NADH dehydrogenase [ubiquinone] flavoprotein 1, mitochondrial (NDUFV1), Macaca fascicularis

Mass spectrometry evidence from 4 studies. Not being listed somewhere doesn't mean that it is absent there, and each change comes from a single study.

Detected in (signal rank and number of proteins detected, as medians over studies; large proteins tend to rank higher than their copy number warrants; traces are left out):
- cerebral cortex	no. 200 of 5300 (1 study)
- spinal cord	no. 280 of 5200 (1 study)
- sperm	no. 200 of 1500 (1 study)
- liver	no. 760 of 4300 (1 study)

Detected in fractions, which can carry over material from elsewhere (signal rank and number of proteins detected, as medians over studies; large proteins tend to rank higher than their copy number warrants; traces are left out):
- cerebral cortex, synaptosomes	no. 240 of 7900 (1 study)